Glycine max LOC100499665 – 40S ribosomal protein S14 [C6SV94]

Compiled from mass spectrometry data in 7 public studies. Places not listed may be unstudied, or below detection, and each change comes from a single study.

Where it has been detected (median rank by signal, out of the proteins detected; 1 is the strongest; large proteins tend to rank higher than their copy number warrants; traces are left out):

radicle [no. 62 of 3100 (1 study)]
alternative protein food [no. 140 of 4300 (1 study)]
tofu [no. 160 of 1300 (1 study)]
miso (microbial community with Glycine max) [no. 240 of 1200 (1 study)]
leaf [no. 520 of 4500 (2 studies, 400 to 660)]
root [no. 1400 of 5500 (1 study)]

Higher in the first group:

Tetranychus urticae infestation (21 days) vs not infested, in leaves of soybean plants (Glycine max): 3.5× (n=3)